**PSMG1 Proteasome assembly chaperone 1 in Homo sapiens (entries 1 to 234 of 702)**

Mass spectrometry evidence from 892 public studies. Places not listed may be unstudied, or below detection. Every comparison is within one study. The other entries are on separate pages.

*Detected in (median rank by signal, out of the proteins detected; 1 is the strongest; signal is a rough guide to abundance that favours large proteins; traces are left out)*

• Merkel cell carcinoma xenograft tumor (Homo sapiens with Mus musculus); #480 of 11000 (1 study)
• OV81.2 cells; #650 of 7200 (1 study)
• lymphoma cell lines; #870 of 9100 (1 study)
• SCaBER cells; #700 of 5400 (1 study)
• hematopoietic stem cells; #580 of 3500 (1 study)
• colon cancer cells; #780 of 6100 (1 study)
• A2780 cells; #950 of 7300 (3 studies, 780 to 1300)
• SW480 cells; #980 of 6700 (8 studies, middle half 830 to 1200)
• KM12SM cells; #990 of 6700 (1 study)
• ES-2 cells; #900 of 4800 (1 study)
• K562 cells; #1000 of 6000 (22 studies, middle half 770 to 1400)
• iPSC-derived midbrain progenitor cells; #1100 of 6700 (1 study)
• imBMEP-A cells; #790 of 3500 (1 study)
• NIH:OVCAR-3 cells; #940 of 4900 (1 study)
• KM12C cells; #1100 of 6800 (1 study)
• bone marrow reticulocytes; #580 of 1700 (1 study)
• ChiPS4 cells; #870 of 3900 (1 study)
• T-REx-293 cells; #1200 of 7100 (2 studies, 710 to 1700)
• testis; #1100 of 5700 (1 study)
• HMy2.C1R cells; #1200 of 7700 (1 study)
• AC16 cells; #1100 of 6500 (2 studies, 850 to 1400)
• SW620 cells; #1000 of 5000 (6 studies, 710 to 1800)
• telencephalic organoids; #1100 of 5900 (1 study)
• LUHMES cells; #1000 of 4700 (2 studies, 1000 to 1100)
• BLM cells; #1300 of 7700 (1 study)
• Jurkat cells; #1200 of 5900 (18 studies, middle half 1000 to 1400)
• Flp-In T-REx 293 cells; #1400 of 8300 (1 study)
• OCI cells; #820 of 2900 (1 study)
• SW1463 cells; #1400 of 8600 (1 study)
• reticulocytes; #530 of 1200 (1 study)
• UT-7 cells; #1200 of 5900 (1 study)
• CD8+ T cells; #840 of 2900 (1 study)
• PSN1 cells; #1500 of 8900 (1 study)
• HCC1937 cells; #1000 of 4100 (1 study)
• red blood cells; #460 of 840 (3 studies, 450 to 540)
• HD-MB03 cells; #1100 of 4300 (2 studies, 920 to 1200)
• neural progenitor cells; #1400 of 7300 (3 studies, 1200 to 2700)
• BxPC-3 cells; #940 of 3400 (2 studies)
• HUVEC-CS cells; #1200 of 5900 (1 study)
• OECM-1 cells; #1300 of 6700 (1 study)
• BEAS-2B cells; #1200 of 5100 (2 studies, 740 to 1600)
• H1792 cells; #890 of 2900 (1 study)
• trophectoderm-like cells; #1500 of 8600 (1 study)
• HAP1 cells; #1400 of 7000 (12 studies, middle half 1100 to 2200)
• pancreatic cancer cells; #1400 of 7000 (2 studies, 840 to 1900)
• SKOV3-IP1 cells; #1300 of 6300 (1 study)
• cholangiocytes; #1400 of 7500 (1 study)
• H4 neuroglioma cells; #1000 of 3500 (1 study)
• MIA PaCa-2 cells; #1300 of 5600 (10 studies, middle half 1200 to 2000)
• mammary epithelial and breast cancer cell lines; #1100 of 4300 (1 study)
• SK-MEL-147 cells; #1500 of 8000 (1 study)
• OVSAHO cells; #1200 of 5000 (1 study)
• GAMG cells; #1500 of 7000 (2 studies, 910 to 2000)
• EGI-1 cells; #1300 of 5800 (1 study)
• SNU-475 cells; #570 of 1000 (1 study)
• SUM159PT cells; #1300 of 5600 (5 studies, 500 to 3200)
• OVCAR-3 cells; #1700 of 8700 (2 studies, 1200 to 2200)
• HT-29 cells; #1500 of 7100 (6 studies, 1200 to 2700)
• GSC456 glioblastoma stem cells; #1500 of 7000 (1 study)
• RPMI-8226 cells; #1400 of 6200 (2 studies, 920 to 2000)
• 1321N1 cells; #1900 of 11000 (1 study)
• B-ALL cells; #790 of 1800 (1 study)
• prostate cancer cells; #1800 of 9600 (1 study)
• RT-112 cells; #940 of 2600 (2 studies, 260 to 1600)
• MV4-11 cells; #1500 of 6300 (6 studies, 970 to 2800)
• CD8+ CAR-T cells; #1500 of 6400 (1 study)
• HEK293A cells; #1200 of 4400 (1 study)
• A431 cells; #1500 of 6200 (4 studies, 630 to 2800)
• SNU-387 cells; #1500 of 6300 (2 studies, 1400 to 1600)
• HEK293 Flp-In cells; #1800 of 8400 (1 study)
• articular chondrocytes; #1600 of 7200 (1 study)
• HEK293 cells; #1500 of 6000 (47 studies, middle half 1300 to 2200)
• triple-negative breast cancer cells; #920 of 2300 (1 study)
• MEG-01 cells; #1700 of 7300 (2 studies, 970 to 2300)
• MOLT-4 cells; #1500 of 5600 (2 studies, 1400 to 1500)
• C1R cells; #930 of 2200 (1 study)
• GP2d cells; #1600 of 6200 (1 study)
• MFM223 and MDA-MB-231 cells; #1600 of 6900 (1 study)
• HEL cells; #1500 of 5500 (1 study)
• SK-MEL-239 cells; #1400 of 4700 (1 study)
• Flp-In 293 cells; #1800 of 7700 (1 study)
• JHOC-5 cells; #1700 of 6900 (2 studies, 1300 to 2100)
• IGROV1 cells; #1500 of 5200 (1 study)
• MNT-1 cells; #1600 of 5800 (2 studies, 910 to 2200)
• H460 cells; #1400 of 4800 (2 studies, 1400 to 1500)
• MDA-MB-468 cells; #1600 of 5600 (5 studies, 1200 to 2600)
• DU145 cells; #1600 of 6200 (2 studies, 1000 to 2300)
• JeKo-1 cells; #1500 of 5500 (1 study)
• iPSC-derived cardiomyocyte differentiation culture; #1400 of 4400 (1 study)
• BE(2)-C cells; #1500 of 5400 (2 studies, 1100 to 2000)
• PC-3 and PC-3M cells; #1100 of 2600 (1 study)
• brain endothelial cells; #1900 of 8500 (1 study)
• T-ALL cells; #1500 of 4800 (2 studies, 1400 to 1500)
• U1 cells (Homo sapiens with Human immunodeficiency virus 1); #1700 of 6400 (1 study)
• U-87 MG cells; #1500 of 5200 (4 studies, 1400 to 3100)
• PC-3 cells; #1700 of 6400 (9 studies, middle half 1200 to 2000)
• sperm; #1400 of 4000 (7 studies, 770 to 3100)
• aortic endothelial cells; #2000 of 8600 (1 study)
• A1847 cells; #1400 of 4400 (1 study)
• H1299 cells; #1600 of 5900 (2 studies, 1200 to 2100)
• MDA-MB-415 cells; #1400 of 4000 (1 study)
• SCC13 cells; #1400 of 4400 (1 study)
• Panc-1 cells; #1700 of 6200 (6 studies, 1100 to 2400)
• KG-1 cells; #1700 of 6000 (1 study)
• SaOS-2 cells; #1600 of 5400 (2 studies)
• induced pluripotent stem cells; #1900 of 7300 (17 studies, middle half 1600 to 2100)
• OE19 cells; #1200 of 3200 (1 study)
• LS174T cells; #1500 of 4700 (2 studies, 1500 to 1600)
• hTERT RPE-1 cells; #1900 of 7100 (3 studies, 1600 to 3000)
• prostate tumor orthograft (Homo sapiens with Mus musculus); #1200 of 3000 (1 study)
• CCRF-CEM cells; #1300 of 3600 (1 study)
• iPS cells; #1400 of 3800 (4 studies, 1200 to 1600)
• A431/CCKBR cells; #1300 of 3500 (1 study)
• tumor pericytes; #1700 of 5600 (1 study)
• leukemic stem/progenitor cells; #2000 of 7800 (1 study)
• low-grade serous ovarian cancer cells; #1300 of 3400 (1 study)
• LP-1 cells; #2000 of 8100 (1 study)
• Huh-7 Lunet cells; #1200 of 2700 (1 study)
• HMEC-1 cells; #1300 of 3300 (1 study)
• RD cells; #2000 of 7700 (2 studies, 1300 to 2700)
• SK-N-BE(2)-C cells; #1600 of 4700 (1 study)
• NCI-H1975 cells; #2000 of 7900 (1 study)
• Mono-Mac-6 cells; #1800 of 6000 (1 study)
• PLB-985 cells; #1800 of 5900 (1 study)
• glioma stem cells; #1900 of 7000 (3 studies, 1800 to 2100)
• Ramos cells; #1500 of 4500 (5 studies, 720 to 2800)
• Ishikawa cells; #1700 of 5400 (2 studies, 950 to 2400)
• CD4+ CAR-T cells; #1600 of 5100 (1 study)
• cervical squamous cell carcinoma cells; #1800 of 6300 (1 study)
• HT-1080 cells; #1600 of 5000 (5 studies, 1100 to 2500)
• SK-OV-3 cells; #1500 of 4400 (4 studies, 500 to 2500)
• LS180 cells; #2400 of 11000 (1 study)
• umbilical vein endothelial cells; #1800 of 5900 (3 studies, 1500 to 2400)
• RKO cells; #1700 of 5200 (9 studies, middle half 1600 to 2000)
• bone marrow stromal stem cells; #1400 of 3700 (1 study)
• UM-UC-3 cells; #1500 of 4100 (2 studies, 1400 to 1700)
• KARPAS-45 cells; #1400 of 3400 (1 study)
• PEER cells; #1400 of 3400 (1 study)
• cultured cancer cells; #2200 of 8300 (1 study)
• HFFF-TERT fibroblasts (Homo sapiens with human cytomegalovirus); #1800 of 5800 (1 study)
• urothelial tumoroids; #1500 of 3800 (1 study)
• neural stem cells; #2200 of 8400 (2 studies, 1800 to 2600)
• SK-MEL-2 cells; #1900 of 6600 (1 study)
• HPB-ALL cells; #1400 of 3200 (1 study)
• jejunal enteroids; #2000 of 6700 (1 study)
• H441 cells; #2100 of 7700 (2 studies, 1700 to 2500)
• mobilized peripheral blood CD34+ cells; #2200 of 8300 (1 study)
• THP-1 cells; #1800 of 5500 (14 studies, middle half 1500 to 2500)
• blood; #1400 of 3400 (1 study)
• JJN-3 cells; #2200 of 8400 (1 study)
• HEK293T cells; #1800 of 5600 (38 studies, middle half 1300 to 2400)
• ALL-SIL cells; #1400 of 3300 (1 study)
• SNU-C5 cells (Homo sapiens with Escherichia coli); #2300 of 9100 (1 study)
• LOUCY cells; #1500 of 3600 (1 study)
• HUVEC; #2100 of 7500 (4 studies, 1600 to 3700)
• U937 cells; #1800 of 5400 (6 studies, 980 to 2700)
• NT2-D1 cells; #1700 of 4800 (1 study)
• AGS cells; #1800 of 5300 (3 studies, 1700 to 2000)
• HMC3 cells; #2200 of 8100 (2 studies, 1600 to 2800)
• H9 embryonic stem cells; #1700 of 4600 (1 study)
• WaGa cells (Homo sapiens with Merkel cell polyomavirus); #1600 of 4200 (1 study)
• MOLM-13 cells; #1900 of 5800 (3 studies, 1200 to 2900)
• HCT116 cells; #1800 of 5300 (33 studies, middle half 1500 to 2300)
• CaOV3 cells; #1800 of 5000 (1 study)
• COR-L24 cells; #2300 of 8500 (1 study)
• lung endothelial cells; #2300 of 8500 (1 study)
• kidney endothelial cells; #2300 of 8500 (1 study)
• HepG2 cells; #2000 of 6400 (18 studies, middle half 1800 to 2600)
• 143B cells; #1700 of 4500 (1 study)
• cardiac endothelial cells; #2300 of 8400 (1 study)
• H4 cells; #1800 of 5100 (1 study)
• urothelial cells; #2200 of 7500 (1 study)
• CD34+ hematopoietic stem/progenitor cells; #2100 of 7000 (1 study)
• MCF10A cells; #2200 of 7300 (4 studies, 1500 to 2800)
• Caki-1 cells; #1500 of 3400 (1 study)
• LPS141 cells; #2100 of 6600 (1 study)
• HEL92.1.7 cells; #2000 of 5800 (1 study)
• LM2 cells; #2200 of 7400 (1 study)
• MM6 cells; #2000 of 5900 (1 study)
• RS4;11 cells; #2000 of 5800 (1 study)
• SiHa cells; #980 of 1400 (1 study)
• fibroblasts (Homo sapiens with human cytomegalovirus); #2100 of 6600 (1 study)
• NCI-H1650 cells; #1500 of 3300 (1 study)
• SNU-C5 cells; #2300 of 8000 (1 study)
• NCH82 cells; #1300 of 2600 (1 study)
• T24 cells; #1700 of 4400 (4 studies, 920 to 2100)
• BT-20 cells; #2000 of 6000 (2 studies, 1100 to 3000)
• IMR-90 cells; #2300 of 7500 (1 study)
• dermal microvascular endothelial cells; #2200 of 6700 (2 studies, 1400 to 3000)
• SK-HEP-1 cells; #1600 of 3600 (1 study)
• Huh1 cells; #2000 of 5900 (2 studies, 1500 to 2600)
• MOLT-16 cells; #1500 of 3400 (1 study)
• iPSC-derived endothelial cells; #2200 of 6700 (1 study)
• ECRF24 cells; #1500 of 3300 (1 study)
• urothelial cells (Homo sapiens with BK polyomavirus); #2300 of 7500 (1 study)
• PNT1A cells; #1900 of 5300 (1 study)
• T47D cells; #1800 of 4800 (7 studies, 700 to 4300)
• 22Rv1 cells; #2000 of 5600 (6 studies, 1600 to 2400)
• HSB-2 cells; #1500 of 3300 (1 study)
• glioblastoma cells; #2200 of 6800 (4 studies, 1800 to 2900)
• KURAMOCHI cells; #1900 of 5100 (1 study)
• SKM-1 cells; #2100 of 6000 (1 study)
• THP-1 cells (Homo sapiens with Semliki Forest virus); #1900 of 4900 (1 study)
• hCMEC/D3 cells; #2000 of 5500 (2 studies, 1600 to 2400)
• LM3 cells; #2000 of 5300 (1 study)
• liver endothelial cells; #2500 of 8400 (1 study)
• 786-O cells; #1300 of 2200 (1 study)
• MUTZ-3 cells; #1800 of 4200 (1 study)
• iPSC-derived neurons; #2300 of 6900 (5 studies, 1300 to 3700)
• semen; #1200 of 1800 (1 study)
• HL-60 cells; #1900 of 4600 (6 studies, 720 to 2700)
• NCI-H23 cells; #2000 of 5400 (2 studies, 1400 to 2700)
• EBC-1 cells; #2300 of 7100 (1 study)
• renal proximal tubular epithelial cells; #2400 of 7500 (1 study)
• DLD-1 cells; #1800 of 4200 (8 studies, middle half 1800 to 2000)
• SiHa cells (Homo sapiens with Human papillomavirus type 16); #1700 of 3900 (1 study)
• KYSE-270 cells; #2500 of 8300 (1 study)
• P12-ICHIKAWA cells; #1600 of 3300 (1 study)
• NCI-H292 cells; #1300 of 2000 (1 study)
• colon organoids; #1600 of 3300 (3 studies, 1400 to 2100)
• CHME3 cells; #1700 of 3800 (1 study)
• neural stem cell spheroids; #1400 of 2600 (1 study)
• SIG-M5 cells; #2200 of 5800 (1 study)
• AML blasts; #2100 of 5800 (2 studies, 1200 to 3100)
• A549 cells (Homo sapiens with Influenza B virus); #2100 of 5300 (1 study)
• NB4 cells; #2200 of 6000 (1 study)
• AML cells; #2100 of 5700 (3 studies, 1200 to 2700)
• MKL-1 cells (Homo sapiens with Merkel cell polyomavirus); #1800 of 3900 (1 study)
• MO3.13 cells; #1600 of 3200 (1 study)
• Caki-2 cells; #1600 of 3300 (1 study)
• transplanted colon organoids; #2300 of 6700 (1 study)
• SET-2 cells; #2200 of 5900 (1 study)
• LNCaP cells; #2200 of 6100 (6 studies, 1300 to 2500)
• IMR-32 cells; #1600 of 3200 (1 study)